== Arachis hypogaea Ahy_A01g001621 (Cytokinin dehydrogenase) ==

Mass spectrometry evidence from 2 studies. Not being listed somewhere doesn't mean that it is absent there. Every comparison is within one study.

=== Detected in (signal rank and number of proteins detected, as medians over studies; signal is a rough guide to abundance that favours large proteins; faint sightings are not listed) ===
• seed — rank 910 of 3100 (1 study)
• gynophore — rank 1400 of 5700 (1 study)

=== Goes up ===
• gynophores (pegs) of field-grown peanut cultivar Huayu 25; underground pegs (5 days in soil) vs aerial pegs: 3.3× (n=3)